# CHLRE_01g048150v5 (TNase-like domain-containing protein), Chlamydomonas reinhardtii

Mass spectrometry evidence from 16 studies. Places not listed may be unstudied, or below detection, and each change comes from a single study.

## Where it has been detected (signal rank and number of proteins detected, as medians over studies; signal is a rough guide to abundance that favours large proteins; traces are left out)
cultured cells; no. 800 of 2300 (13 studies, middle half 530 to 1300)

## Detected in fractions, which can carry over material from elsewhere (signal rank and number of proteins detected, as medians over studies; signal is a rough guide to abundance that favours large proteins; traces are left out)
cultured cells, nucleus; no. 4 of 460 (1 study)
cultured cells, thylakoids; no. 110 of 2200 (1 study)

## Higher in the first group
Chlamydomonas reinhardtii cells; stt7 knockout vs wild type: 2.1× (n=4)
Chlamydomonas reinhardtii CC-4349 cells grown photoautotrophically; very low CO2 (24 h) vs high CO2, in wild type: 2.4× (n=6)